# Xenopus tropicalis pabpc1 Poly(A) binding protein, cytoplasmic 1 [F6ZZL4]

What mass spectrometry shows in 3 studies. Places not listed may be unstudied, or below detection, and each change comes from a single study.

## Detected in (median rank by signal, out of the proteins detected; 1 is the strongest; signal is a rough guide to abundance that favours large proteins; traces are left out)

  embryo — no. 220 of 1900 (1 study)
  toe tip — no. 280 of 2300 (1 study)
  toe tip with claw — no. 300 of 2100 (1 study)
  back skin — no. 360 of 2100 (1 study)

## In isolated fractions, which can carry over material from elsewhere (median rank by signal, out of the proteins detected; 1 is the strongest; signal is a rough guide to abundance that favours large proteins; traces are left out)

  skin, stratum corneum — no. 200 of 1200 (1 study)